## Zfp82 Zinc finger protein 82 in Mus musculus

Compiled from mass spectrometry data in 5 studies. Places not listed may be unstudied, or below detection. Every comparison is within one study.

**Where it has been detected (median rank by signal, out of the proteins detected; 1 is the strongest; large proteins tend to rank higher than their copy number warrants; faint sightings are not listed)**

embryonic stem cells  rank 4100 of 6600 (2 studies, 4000 to 4300)
spermatogonia  rank 4500 of 7300 (1 study)

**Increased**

dietary restriction vs ad libitum feeding [small intestinal crypts of young mice]: 2.6-fold (n=4)
zygotene vs leptotene spermatocytes [sorted male germ cells from mouse testis]: quantified only in Zygotene (n=3)

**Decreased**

4 weeks vs 1 week of age [kidney of C57BL/6J mice]: 2-fold (n=10)